**PA4851 – Zinc finger/thioredoxin putative domain-containing protein, Pseudomonas aeruginosa**

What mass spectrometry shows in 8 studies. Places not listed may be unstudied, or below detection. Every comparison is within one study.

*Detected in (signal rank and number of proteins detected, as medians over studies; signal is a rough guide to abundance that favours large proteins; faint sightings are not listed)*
  cultured cells [no. 1200 of 3300 (7 studies, 1100 to 1700)]
  cultured cells (Pseudomonas aeruginosa with Pseudomonas phage phiKZ) [no. 1200 of 3000 (2 studies, 1100 to 1300)]
  intracellular in epithelial cells (Pseudomonas aeruginosa with Homo sapiens) [no. 2700 of 4200 (1 study)]

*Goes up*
  carbenicillin (4 h) vs untreated 4 h control, in Pseudomonas aeruginosa clinical isolate LESB58 grown in cation-adjusted Mueller-Hinton broth: 2.2-fold (n=4)

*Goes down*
  oxaborole-resistant mutant 7 vs wild type, in Pseudomonas aeruginosa cultured in LB medium to early stationary phase: 1.7-fold (n=4)